Title: Drosophila melanogaster Dmel\CG4612 (LD36772p)

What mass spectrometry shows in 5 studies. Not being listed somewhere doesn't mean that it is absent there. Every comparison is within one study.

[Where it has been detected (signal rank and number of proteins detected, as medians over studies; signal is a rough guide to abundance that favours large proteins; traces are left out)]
head | rank 1500 of 5100 (2 studies, 1400 to 1600)
prepupa | rank 4000 of 6900 (1 study)

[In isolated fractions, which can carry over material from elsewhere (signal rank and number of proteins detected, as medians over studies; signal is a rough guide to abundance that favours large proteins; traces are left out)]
L2-4 cells, chromatin | rank 960 of 3400 (1 study)

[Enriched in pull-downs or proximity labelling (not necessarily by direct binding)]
nucleic acid affinity pull-downs from lysates of Drosophila melanogaster S2 cells | poly(A:U) vs poly(U) | 47x (n=3)